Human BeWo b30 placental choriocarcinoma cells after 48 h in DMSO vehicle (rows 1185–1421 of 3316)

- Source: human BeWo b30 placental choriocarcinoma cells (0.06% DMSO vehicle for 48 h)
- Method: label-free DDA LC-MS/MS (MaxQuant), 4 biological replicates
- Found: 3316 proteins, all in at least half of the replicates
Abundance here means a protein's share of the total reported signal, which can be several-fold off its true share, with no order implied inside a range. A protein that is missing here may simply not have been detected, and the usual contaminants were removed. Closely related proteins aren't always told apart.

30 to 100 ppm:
AAMP; ABHD11; ADSS2; AKR7A2; AKT1S1; ALDH4A1; ANP32B; ARCN1; ARHGAP1; ARMC6; ARPC3; ASCC3; BAIAP2L1; BAZ1B; BCL9L; BOD1L1; BRD3; BRK1; C5orf22; CCDC88C; CD99; CEBPA; CEP170; CEP43; CETN2; CFDP1; CHAMP1; CHCHD4; CHLSN; CHORDC1.
CKB; CLPP; CNOT3; COA6; COMMD3; COPS5; CORO1C; COX6C; CPVL; CROCC; CTCF; CTSZ; DAP; DCUN1D1; DENR; DHFR; DLAT; DNAH6; DNMT3B; DPYSL2; DR1; DYNC1LI2; ECHDC3; EFHD1; EIF1AD; EIF3B; EIF3C; ENG; ESF1; FAM169A.
FDX1; FKBP10; FTO; GARS1; GATC; GBP1; GOLGA5; GOLPH3; GPATCH4; GPATCH8; GPKOW; GRHL1; GRIPAP1; GSTK1; GTF2I; H2AC21; HGS; HLA-A; HMG20A; HNRNPH2; ILF2; ITGA5; ITSN1; KCT2; KMT2C; KPNA4; LAMB2; LIG1; LPCAT1; LRP1.
LYAR; LYPLA1; MAGOH; MAN2B1; MAP7; MDN1; MED4; METAP1; MMTAG2; MNAT1; MOB1A; MPP1; MRGBP; MRPL1; MRPL11; MRPL38; MRPL43; MRPL44; MRPL52; MRPL53; MRPS22; MRPS34; MRPS7; MSH6; MT-ATP8; MTDH; MYO5C; NAGK; NCSTN; NDUFA7.
NDUFS4; NDUFS5; NECTIN4; NGDN; NPTN; NT5DC1; NUP35; NUP58; NUSAP1; PAIP1; PBDC1; PCYT1A; PDHA1; PFDN4; PITPNB; PLPBP; PMM2; POLDIP3; POLR1C; POLR1D; POLR2C; PPIG; PPP2CB; PPP2R1B; PPP5C; PRP4K; PRPF4; PSMA4; PSMB2; PSMB6.
PSMD10; PSMD14; PSME3IP1; PUM1; PWP1; Q6ZSR9 (Uncharacterized protein FLJ45252); RAB18; RABEP1; RACGAP1; RAD50; RAE1; RALA; RALY; RBBP6; RBM26; RBMS1; RNF114; RNF213; ROCK2; RP2; RPL10; RPL24; RPS29; RPS4X; RPS6; RPS8; RRP15; SAR1A; SCAF4; SCAF8.
SCO1; SCRN1; SDE2; SFSWAP; SH3BP1; SH3GLB1; SLAIN2; SLC25A24; SLTM; SMC1A; SMS; SNAP29; SNRPA; SNX18; SORT1; SPART; SPTBN4; SRM; SRP19; SSR4; STAM; SUGP1; SURF2; SYAP1; SYNE2; SYNJ2BP; TACC3; TACSTD2; TARDBP; TDRP.
TIMM10; TIMM50; TIMM9; TMA16; TOM1; TPD52L1; TRA2A; TRIM33; TRIP6; TTN; TUBB8; TUFT1; UBE2G1; UBXN7; UGDH; URI1; VASP; VRK1; VTI1B; WASF2; WDHD1; WTAP; YRDC; ZC3H4; ZC3HAV1; ZMYND8; ZNRD2.